Rattus norvegicus Pikfyve 1-phosphatidylinositol 3-phosphate 5-kinase

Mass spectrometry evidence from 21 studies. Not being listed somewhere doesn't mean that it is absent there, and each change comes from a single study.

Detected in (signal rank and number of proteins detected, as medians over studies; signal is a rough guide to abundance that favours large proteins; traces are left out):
frontal cortex — rank 1900 of 6700 (1 study)
spinal cord — rank 2400 of 6700 (2 studies, 2200 to 2600)
RCS cells — rank 1800 of 3400 (1 study)
neurointermediate lobe of pituitary — rank 3100 of 7400 (2 studies, 3000 to 3200)
kidney — rank 3200 of 7600 (2 studies, 2300 to 4200)
NR8383 cells — rank 2900 of 6000 (1 study)
hippocampus — rank 3400 of 8000 (3 studies, 2700 to 4200)
medial prefrontal cortex — rank 2800 of 4500 (1 study)
cerebellum molecular layer — rank 3200 of 5100 (1 study)
cerebellar white matter — rank 3200 of 4900 (1 study)
cultured neuronal cells — rank 3900 of 6300 (1 study)
heart — rank 4600 of 6700 (1 study)
heart primordium — rank 4900 of 7200 (1 study)
bone marrow mesenchymal stromal cells — rank 4900 of 7300 (1 study)
INS-1E cells — rank 6100 of 10000 (1 study)

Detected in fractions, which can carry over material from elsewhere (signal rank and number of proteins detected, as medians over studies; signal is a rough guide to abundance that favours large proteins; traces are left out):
frontal cortex, synaptosomes — rank 1800 of 6700 (1 study)

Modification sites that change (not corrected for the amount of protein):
S1560 phosphorylation (D3ZYT8): cyclosporine A (3 days) vs saline vehicle [kidney of Wistar rats]: 1.3-fold higher (n=4)
S319 phosphorylation (D3ZYT8): hyperosmotic stress vs untreated [differentiated rat L6 myotubes]: 1.9-fold higher (n=3)
S324 phosphorylation (D3ZYT8): thapsigargin vs untreated [differentiated rat L6 myotubes]: 2.7-fold higher (n=4)
S324 phosphorylation (D3ZYT8): hyperosmotic stress vs untreated [differentiated rat L6 myotubes]: 2.5-fold higher (n=3)